== Uncharacterized protein (MMP0235), Methanococcus maripaludis ==

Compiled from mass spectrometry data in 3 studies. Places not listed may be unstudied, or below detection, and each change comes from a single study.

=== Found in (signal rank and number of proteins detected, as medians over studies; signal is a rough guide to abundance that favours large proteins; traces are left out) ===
- cultured cells [rank 450 of 730 (3 studies, 450 to 710)]

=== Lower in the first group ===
- syntrophic coculture of Methanococcus maripaludis and Desulfovibrio vulgaris | HR2 coculture sample 300 vs ancestral coculture | quantified only in Ancestor coculture (n=5)
- syntrophic coculture of Methanococcus maripaludis and Desulfovibrio vulgaris | HR2 coculture sample 1000 vs ancestral coculture | 2.2× (n=5)